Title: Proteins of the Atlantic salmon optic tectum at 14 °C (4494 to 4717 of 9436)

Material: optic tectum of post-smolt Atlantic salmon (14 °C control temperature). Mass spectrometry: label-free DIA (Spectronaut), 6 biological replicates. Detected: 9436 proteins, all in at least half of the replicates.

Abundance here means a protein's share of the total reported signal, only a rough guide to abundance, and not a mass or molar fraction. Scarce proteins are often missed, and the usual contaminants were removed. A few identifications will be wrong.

LOC106563167 (CAAX prenyl protease) [A0A1S3KZ58]: 16 ppm; LOC106603370 (Unconventional myosin-Ic-like isoform X1) [A0A1S3RJJ4]: 16 ppm; M6PBP (Perilipin) [C0H9U9]: 16 ppm; lrrc61 (Leucine-rich repeat-containing protein 61 isoform X1) [A0A1S3PE84]: 16 ppm; LOC106560257 (Protein furry homolog-like isoform X1) [A0A1S3KJB1]: 16 ppm; LOC106612584 (E3 ubiquitin-protein ligase) [A0A1S3SYD6]: 16 ppm; LOC106609608 (Exocyst complex component Sec8) [A0A1S3SI65]: 16 ppm; LOC106610555 (Protocadherin-7-like) [A0A1S3SM48]: 16 ppm; gstz1 (maleylacetoacetate isomerase) [A0A1S3QIP7]: 16 ppm; gstt2b (glutathione transferase) [A0A1S3KXI2]: 16 ppm.
AS3MT (Arsenite methyltransferase) [B9ELI8]: 16 ppm; LOC106583752 (ER membrane protein complex subunit 2) [A0A1S3P858]: 16 ppm; LOC106565326 (Prolargin-like isoform X1) [A0A1S3L9Y1]: 16 ppm, detected in 4 of 6; AP3S1 (AP-3 complex subunit sigma-1) [B5XFM5]: 16 ppm; LOC106566333 (Uncharacterized protein LOC106566333) [A0A1S3LFJ5]: 16 ppm; LOC106596897 (collagen alpha-1(XI) chain-like) [A0A1S3QUQ2]: 16 ppm, detected in 4 of 6; LOC106565753 (ADP-ribosylation factor-like protein 8B) [A0A1S3LCL9]: 16 ppm; LOC106593151 (Uncharacterized protein LOC106593151) [A0A1S3QJK5]: 16 ppm; SAMC (S-adenosylmethionine mitochondrial carrier protein) [B5X6A0]: 16 ppm; LOC106562596 (Rabphilin-3A-like isoform X1) [A0A1S3KWD5]: 16 ppm.
LOC106599953 (Phosphofurin acidic cluster sorting protein 2-like) [A0A1S3R380]: 16 ppm; LOC100380699 (Pre-mRNA-processing-splicing factor 8) [A0A1S3NSI1]: 16 ppm; LOC106582012 (Importin subunit alpha) [A0A1S3NXZ1]: 16 ppm; LOC106603662 (Opioid-binding protein/cell adhesion molecule-like isoform X1) [A0A1S3RMZ3]: 16 ppm; LOC106587340 (SAFB-like transcription modulator isoform X1) [A0A1S3PTW2]: 16 ppm; LOC106589926 (Choline O-acetyltransferase-like) [A0A1S3Q797]: 16 ppm; LOC106610781 (Kelch repeat and BTB domain-containing protein 11-like) [A0A1S3SNA7]: 16 ppm; LYPA1 (palmitoyl-protein hydrolase) [B5XAH2]: 16 ppm; LOC106579110 (Rho GTPase-activating protein 23-like isoform X1) [A0A1S3NFX6]: 16 ppm; CNN1 (Calponin) [B9ELG2]: 16 ppm.
LOC106577170 (Peptidyl-prolyl cis-trans isomerase) [A0A1S3N4Z8]: 16 ppm; dars2 (Aspartate--tRNA ligase, mitochondrial) [A0A1S3R176]: 16 ppm; LOC106568933 (choline-phosphate cytidylyltransferase) [A0A1S3LW87]: 16 ppm; LOC106571224 (Protein FAM177A1-like isoform X1) [A0A1S3M945]: 16 ppm; LOC106574788 (Neurobeachin-like) [A0A1S3MT48]: 16 ppm; LOC106563294 (ADP-ribosylation factor-like protein 3 isoform X1) [A0A1S3L006]: 16 ppm; LOC106564891 (Prenylcysteine oxidase-like) [A0A1S3L8R0]: 16 ppm; if3ei (Eukaryotic translation initiation factor 3 subunit L) [A0A1S3NHJ9]: 16 ppm; LOC100196748 (Quinone oxidoreductase-like protein 1 isoform X1) [A0A1S3MR02]: 16 ppm; PARP3 (Poly [ADP-ribose] polymerase) [B5X1N3]: 16 ppm.
LOC106591555 (Exportin-1-like) [A0A1S3QE25]: 16 ppm; LOC106568474 (Potassium/sodium hyperpolarization-activated cyclic nucleotide-gated channel 1-like) [A0A1S3LTX5]: 16 ppm; LOC106580781 (Polymerase delta-interacting protein 2-like isoform X1) [A0A1S3NQG2]: 16 ppm; LOC106563905 (Cell adhesion molecule 2-like) [A0A1S3L466]: 16 ppm; LOC106583137 (Liprin-alpha-4-like isoform X1) [A0A1S3P490]: 16 ppm; LOC100380867 (Eukaryotic translation initiation factor 4B isoform X1) [A0A1S3P785]: 16 ppm; LOC106588378 (Major histocompatibility complex class I-related gene protein-like isoform X1) [A0A1S3PYH8]: 16 ppm; NTF2 (Nuclear transport factor 2) [B5XDN4]: 16 ppm; lamtor2 (Ragulator complex protein LAMTOR2) [B5X7X4]: 16 ppm; LOC106580065 (Retinal dehydrogenase 1-like isoform X1) [A0A1S3NL59]: 16 ppm.
LOC106581305 (Solute carrier family 25 member 36-A-like) [A0A1S3NTJ5]: 16 ppm; LOC106578677 (Arf-GAP with SH3 domain, ANK repeat and PH domain-containing protein 1-like isoform X1) [A0A1S3NDC0]: 16 ppm; LOC106566469 (Minor histocompatibility antigen H13-like isoform X1) [A0A1S3LGQ2]: 16 ppm; mllt4 (Afadin isoform X2) [A0A1S3S8H1]: 16 ppm; agmat (Agmatinase, mitochondrial isoform X1) [B5X0X8]: 16 ppm; rnmt (mRNA cap guanine-N7 methyltransferase) [A0A1S3M6Q7]: 16 ppm; LOC106568667 (Laminin subunit gamma-3-like) [A0A1S3LVQ7]: 16 ppm; THUM3 (THUMP domain-containing protein 3) [B5X4K6]: 16 ppm; LOC106610941 (Protein C9orf72-like isoform X1) [A0A1S3SP43]: 16 ppm; LOC106588873 (Insulin-like growth factor 2 mRNA-binding protein 3) [A0A1S3Q1L1]: 16 ppm.
LOC106571585 (non-specific serine/threonine protein kinase) [A0A1S3MB44]: 16 ppm; SPCS1 (Signal peptidase complex subunit 1) [C0H704]: 16 ppm; LOC106610364 (Uncharacterized protein LOC106610364) [A0A1S3SLF4]: 16 ppm; wdr48 (WD repeat-containing protein 48) [A0A1S3QBL0]: 16 ppm; LOC106604513 (H/ACA ribonucleoprotein complex subunit) [A0A1S3RS46]: 16 ppm; LOC106581252 (CUE domain-containing protein 1-like isoform X1) [A0A1S3T1K8]: 16 ppm; ENO3 (Beta-enolase) [B5DGQ7]: 16 ppm; LOC106575295 (Anion exchange protein) [A0A1S3MVJ7]: 16 ppm; LOC106608148 (Disks large-associated protein 2-like isoform X1) [A0A1S3SAK9]: 16 ppm; COMD4 (COMM domain-containing protein 4) [B5X648]: 16 ppm.
LOC106590610 (T-complex protein 1 subunit epsilon) [A0A1S3QB94]: 15 ppm; LOC106560362 (Stress-activated protein kinase JNK) [A0A1S3KK28]: 15 ppm; fam96a (MIP18 family protein FAM96A) [A0A1S3KLC2]: 15 ppm; LOC106592347 (Protein SOGA3-like) [A0A1S3QGN4]: 15 ppm; cul5 (Cullin-5) [A0A1S3T066]: 15 ppm; LOC106611166 (Sodium/potassium/calcium exchanger 4-like isoform X1) [A0A1S3SQD3]: 15 ppm; DHE3 (glutamate dehydrogenase) [C0HA51]: 15 ppm; lypa2 (palmitoyl-protein hydrolase) [A0A1S3M283]: 15 ppm; LOC106608754 (Vigilin-like) [A0A1S3SDC6]: 15 ppm; HN1 (Hematological and neurological expressed 1 protein) [B5DG76]: 15 ppm.
LOC106609339 (Zinc finger CCCH domain-containing protein 7B-like) [A0A1S3SGS5]: 15 ppm; LOC106576110 (Neural Wiskott-Aldrich syndrome protein-like isoform X1) [A0A1S3MZ34]: 15 ppm; LOC106576329 (Liprin-alpha-2-like isoform X1) [A0A1S3N0T1]: 15 ppm; LOC106606697 (Cytosolic Fe-S cluster assembly factor narfl-like isoform X1) [A0A1S3S2I2]: 15 ppm; LOC106585260 (Phosphofurin acidic cluster sorting protein 2-like isoform X1) [A0A1S3PGK6]: 15 ppm; LOC106600278 (Apoptotic chromatin condensation inducer in the nucleus-like) [A0A1S3R3X4]: 15 ppm; LOC106607856 (aminoacyl-tRNA hydrolase) [A0A1S3S8W3]: 15 ppm; LOC106593268 (Protein flightless-1 homolog) [A0A1S3QJA2]: 15 ppm; LOC106580040 (Lysosome membrane protein 2-like isoform X1) [A0A1S3NL02]: 15 ppm; RBM4 (RNA-binding protein 4) [C0HAR4]: 15 ppm.
ubxn4 (UBX domain-containing protein 4 isoform X1) [A0A1S3P059]: 15 ppm; LOC106589390 (Phosphatidylinositol 3,4,5-trisphosphate 3-phosphatase and dual-specificity protein phosphatase PTEN) [A0A1S3Q4A5]: 15 ppm; LOC106585492 (RNA-binding protein Musashi homolog 1 isoform X1) [A0A1S3PHY4]: 15 ppm; LOC106589492 (Growth arrest-specific protein 7-like isoform X1) [A0A1S3Q6J3]: 15 ppm; gnmt (Glycine N-methyltransferase) [A0A1S3KSQ5]: 15 ppm; LOC106592236 (RNA-binding protein 12B-A-like) [A0A1S3QGC6]: 15 ppm; LOC106583331 (Engulfment and cell motility protein 2 isoform X1) [A0A1S3P5N8]: 15 ppm; LOC106572634 (Fibrous sheath CABYR-binding protein-like isoform X1) [A0A1S3MHU9]: 15 ppm; GSTT1 (glutathione transferase) [B5X6K0]: 15 ppm; LOC106574279 (Double-stranded RNA-specific editase 1-like isoform X1) [A0A1S3MRX4]: 15 ppm.
LOC106609203 (Metabotropic glutamate receptor 8-like isoform X1) [A0A1S3SFT2]: 15 ppm; LOC106560349 (Cadherin-2-like) [A0A1S3KJA2]: 15 ppm; SPRC (SPARC) [B5X4D7]: 15 ppm; LOC106588424 (phosphopyruvate hydratase) [A0A1S3Q086]: 15 ppm; CJ033 (Probable oxidoreductase C10orf33) [B5X1Z4]: 15 ppm; RIFK (riboflavin kinase) [B5X4N0]: 15 ppm; LOC106571951 (SPRY domain-containing protein 4-like) [A0A1S3MCX1]: 15 ppm; LOC106596109 (Protein 4.1-like) [A0A1S3QSE3]: 15 ppm; LOC106608355 (28S ribosomal protein S5, mitochondrial-like) [A0A1S3SBL2]: 15 ppm; LOC106578455 (dual-specificity kinase) [A0A1S3NBF7]: 15 ppm.
exoc2 (Exocyst complex component 2) [A0A1S3KIY4]: 15 ppm; qtrt1 (Queuine tRNA-ribosyltransferase catalytic subunit 1) [A0A1S3S397]: 15 ppm; LOC106597322 (Probable ubiquitin carboxyl-terminal hydrolase FAF-X) [A0A1S3QVS1]: 15 ppm; LOC106571178 (Apolipoprotein B-100-like) [A0A1S3M854]: 15 ppm; LOC106565588 (Exportin-2) [A0A1S3LCY0]: 15 ppm; LOC106560894 (Peptide deformylase) [A0A1S3KM90]: 15 ppm; LOC106612364 (Protein IWS1 homolog isoform X1) [A0A1S3SX35]: 15 ppm; ppl (Periplakin) [A0A1S3S0W8]: 15 ppm, detected in 4 of 6; LOC106578544 (Neuropilin) [A0A1S3NBW8]: 15 ppm; LOC106613964 (Presqualene diphosphate phosphatase-like isoform X1) [A0A1S3T6T1]: 15 ppm.
fuca1 (Alpha-L-fucosidase) [A0A1S3Q4G5]: 15 ppm; MEP50 (Methylosome protein 50) [B5X4D5]: 15 ppm; LOC106561714 (Caprin-1-like isoform X1) [A0A1S3KRS7]: 15 ppm; LOC100136435 (Serum lectin isoform 1 precursor isoform X1) [A0A1S3PXW4]: 15 ppm; ric8b (Synembryn) [A0A1S3KQ72]: 15 ppm; adgrl1 (Latrophilin-1) [A0A1S3S3A9]: 15 ppm; LOC106581047 (Lissencephaly-1 homolog) [A0A1S3NSL7]: 15 ppm; LOC106604751 (Sodium/hydrogen exchanger) [A0A1S3RTQ3]: 15 ppm; LOC106605930 (Cullin-9-like isoform X1) [A0A1S3RZL5]: 15 ppm; LOC106565263 (Casein kinase II subunit alpha isoform X1) [A0A1S3L9Y9]: 15 ppm.
RT07 (28S ribosomal protein S7, mitochondrial) [B5X703]: 15 ppm; cssa12h10orf76 (UPF0668 protein C10orf76 homolog) [A0A1S3L4K7]: 15 ppm; LOC106578059 (Semaphorin-4F-like) [A0A1S3N9K5]: 15 ppm; LOC106577074 (Regulating synaptic membrane exocytosis protein 1-like) [A0A1S3N4G7]: 15 ppm; LOC106569552 (Cold-inducible RNA-binding protein B-like isoform X1) [A0A1S3M0M4]: 15 ppm; LOC106575257 (Glycerol-3-phosphate dehydrogenase) [A0A1S3MVC1]: 15 ppm; LOC106584550 (Alpha-aminoadipic semialdehyde synthase, mitochondrial-like) [A0A1S3PCY2]: 15 ppm; LOC106608321 (Translation initiation factor eIF-2B subunit delta-like) [A0A1S3SBG3]: 15 ppm; mboat7 (Lysophospholipid acyltransferase 7 isoform X1) [A0A1S3N6A2]: 15 ppm; LOC106578582 (LYR motif-containing protein 4B) [A0A1S3NCR0]: 15 ppm.
LOC106602198 (Tumor suppressor candidate 3) [A0A1S3RE85]: 15 ppm; LOC106612967 (Kin of IRRE-like protein 3 isoform X1) [A0A1S3T0Q1]: 15 ppm; LOC106572945 (Leucine-rich repeat-containing protein 16A-like) [A0A1S3MIV0]: 15 ppm; LOC106567403 (Heat shock protein beta-1) [A0A1S3LM65]: 15 ppm; LOC106579447 (N-alpha-acetyltransferase 50 isoform X1) [A0A1S3NHV6]: 15 ppm; LOC106583642 (thioredoxin-disulfide reductase) [A0A1S3P7E1]: 15 ppm; LOC106569287 (NudC domain-containing protein 3-like) [A0A1S3LYG6]: 15 ppm; klhl29 (Kelch-like protein 29 isoform X1) [A0A1S3SA21]: 15 ppm; LOC106613668 (BOS complex subunit NCLN) [A0A1S3T4X4]: 15 ppm; LOC106562426 (Hyaluronan and proteoglycan link protein 3-like isoform X1) [A0A1S3KVV9]: 15 ppm, detected in 5 of 6.
LOC106563851 (Sister chromatid cohesion protein PDS5 homolog B-like) [A0A1S3L347]: 15 ppm; LOC106584502 (Protein phosphatase 1H-like) [A0A1S3PCK8]: 15 ppm; LOC106579889 (Uncharacterized protein C9orf172 homolog) [A0A1S3NJW6]: 15 ppm; LOC106562076 (Tyrosine-protein kinase receptor) [A0A1S3KTS0]: 15 ppm; LOC106562040 (Neural-cadherin-like isoform X1) [A0A1S3KTX4]: 15 ppm; LOC106562477 (Unconventional myosin-Va-like isoform X1) [A0A1S3KVW7]: 15 ppm; LOC106569847 (Kynurenine--oxoglutarate transaminase 1-like isoform X1) [A0A1S3M1Q9]: 15 ppm; LOC106603099 (receptor protein-tyrosine kinase) [A0A1S3RHJ4]: 15 ppm; LOC106613368 (Alpha-soluble NSF attachment protein) [A0A1S3T330]: 15 ppm; LOC106588341 (Ubiquitin carboxyl-terminal hydrolase) [A0A1S3PZQ7]: 15 ppm.
LOC106613944 (Protein-glutamine gamma-glutamyltransferase K-like) [A0A1S3T6P4]: 15 ppm; LOC106571434 (Atypical kinase ADCK3, mitochondrial-like isoform X1) [A0A1S3S8N5]: 15 ppm; LOC100380720 (F-actin-capping protein subunit alpha) [A0A1S3KQZ1]: 15 ppm; LOC106579760 (D-beta-hydroxybutyrate dehydrogenase, mitochondrial-like) [A0A1S3NJG6]: 15 ppm; LOC106583241 (Complement C1q-like protein 4) [A0A1S3P4X6]: 15 ppm; golga7b (Golgin subfamily A member 7B isoform X1) [A0A1S3T0Y6]: 15 ppm; thsd7a (Thrombospondin type-1 domain-containing protein 7A) [A0A1S3RW23]: 15 ppm; LOC106605394 (Guanine nucleotide-binding protein-like 1) [A0A1S3RX32]: 15 ppm; LOC106571378 (Protein FAM184A-like isoform X1) [A0A1S3M9K4]: 15 ppm; LOC106575956 (C-type natriuretic peptide 1-like) [B5X5C6]: 15 ppm.
LOC106586278 (NADH dehydrogenase [ubiquinone] 1 alpha subcomplex subunit 10, mitochondrial) [A0A1S3PNK1]: 15 ppm; LOC106567251 (Rap1 GTPase-activating protein 1-like isoform X5) [A0A1S3LLD8]: 15 ppm; LOC100380865 (Lysine--tRNA ligase) [A0A1S3KTW4]: 15 ppm; LOC106604527 (Glutamate receptor) [A0A1S3RR22]: 15 ppm; LOC106578559 (Rho GTPase-activating protein 12-like isoform X1) [A0A1S3NC17]: 15 ppm; LOC106605985 (E3 ubiquitin-protein ligase TRIM39-like isoform X1) [A0A1S3RZ48]: 15 ppm; LOC106573459 (FERM domain-containing protein 4A-like isoform X1) [A0A1S3ML93]: 15 ppm; LOC106591350 (Lysophosphatidylcholine acyltransferase 1-like) [A0A1S3QDH1]: 15 ppm; LOC106562352 (Lysine-specific histone demethylase) [A0A1S3KVI8]: 15 ppm; LOC106562057 (B-cadherin-like) [A0A1S3KU01]: 15 ppm.
appl1 (DCC-interacting protein 13-alpha isoform X1) [A0A1S3LEN1]: 15 ppm; LOC106613588 (Sphingosine 1-phosphate receptor 1) [A0A1S3T4F4]: 15 ppm; LOC106583082 (Adenosylhomocysteinase) [A0A1S3P461]: 15 ppm; LOC106600386 (Coatomer subunit alpha) [A0A1S3R5P7]: 15 ppm; LOC106604772 (protein-serine/threonine phosphatase) [A0A1S3RTV4]: 15 ppm; LOC106588576 (Septin) [A0A1S3Q165]: 15 ppm, detected in 5 of 6; LOC106602766 (Mannosyl-oligosaccharide glucosidase) [A0A1S3RH30]: 15 ppm; LOC106606529 (Far upstream element-binding protein 2-like isoform X3) [A0A1S3S1H5]: 15 ppm; antithrombin (Antithrombin) [Q9PTA8]: 15 ppm; LOC106611741 (Disks large homolog 3-like isoform X1) [A0A1S3STU1]: 15 ppm.
LOC106565427 (Syntaxin-16-like isoform X1) [A0A1S3LB05]: 15 ppm; tldc1 (TLD domain-containing protein 1) [A0A1S3KM80]: 15 ppm; FA82B (Regulator of microtubule dynamics protein 1) [B5X6I8]: 15 ppm; LOC106569429 (AP-1 complex subunit gamma) [A0A1S3LZI4]: 15 ppm; LOC106607465 (ABI gene family member 3-like isoform X1) [A0A1S3S6F0]: 15 ppm; LOC106607216 (Hemicentin-1-like) [A0A1S3S4Y5]: 15 ppm; COMDA (COMM domain-containing protein 10) [B9ELF3]: 15 ppm; LOC106588372 (Nascent polypeptide-associated complex subunit alpha, muscle-specific form-like) [A0A1S3PYH6]: 15 ppm; mrps27 (28S ribosomal protein S27, mitochondrial) [A0A1S3PG45]: 15 ppm; tm205 (Transmembrane protein 205) [B5XBK6]: 15 ppm.
LOC106613124 (WD repeat and FYVE domain-containing protein 1-like) [A0A1S3T1T5]: 15 ppm; LOC106603512 (Mitochondrial import inner membrane translocase subunit TIM22) [A0A1S3RKG5]: 15 ppm; LOC106586911 (Receptor-type tyrosine-protein phosphatase-like N) [A0A1S3PR20]: 15 ppm; LOC106609014 (Vang-like protein) [A0A1S3SEN9]: 15 ppm; LOC106567449 (Cytoplasmic polyadenylation element-binding protein 4-like isoform X1) [A0A1S3LMK8]: 15 ppm; LOC106608927 (Echinoderm microtubule-associated protein-like 1 isoform X1) [A0A1S3SE95]: 15 ppm; LOC106573645 (Anoctamin) [A0A1S3MMA1]: 15 ppm; LOC106612664 (Transmembrane protein 199-like) [A0A1S3SYW5]: 15 ppm; LOC106568269 (1-phosphatidylinositol 4-kinase) [A0A1S3LSF9]: 15 ppm; LOC106612425 (Hepatocyte cell adhesion molecule-like) [A0A1S3SXF1]: 15 ppm.
grid2 (Glutamate receptor) [A0A1S3PJY7]: 15 ppm; LOC106588196 (Anion exchange protein) [A0A1S3PXR7]: 15 ppm; CATL1 (Cathepsin L1) [B9EP08]: 15 ppm; eef1e1 (Eukaryotic translation elongation factor 1 epsilon-1) [A0A1S3Q999]: 15 ppm; LPP1 (Lipid phosphate phosphohydrolase 1) [B5X0Y4]: 15 ppm; LOC106590393 (Armadillo repeat-containing protein 1) [A0A1S3QA71]: 15 ppm; LOC106565324 (Guanine nucleotide exchange factor VAV2-like isoform X1) [A0A1S3LB94]: 15 ppm; LOC106581759 (Rap guanine nucleotide exchange factor 4-like isoform X1) [A0A1S3NW80]: 15 ppm; LOC106581393 (Glutamate receptor) [A0A1S3NU00]: 15 ppm; LOC100286425 (5-phosphohydroxy-L-lysine phospho-lyase) [A0A1S3RT98]: 15 ppm.
LOC106595628 (serine/threonine-protein phosphatase 6 regulatory ankyrin repeat subunit A-like) [A0A1S3QSV0]: 15 ppm; RM39 (39S ribosomal protein L39, mitochondrial-like) [B5XET4]: 15 ppm; mrc1 (Macrophage mannose receptor 1 isoform X1) [A0A1S3Q8E8]: 15 ppm, detected in 4 of 6; LOC106604216 (Glutamate receptor) [A0A1S3RP86]: 15 ppm.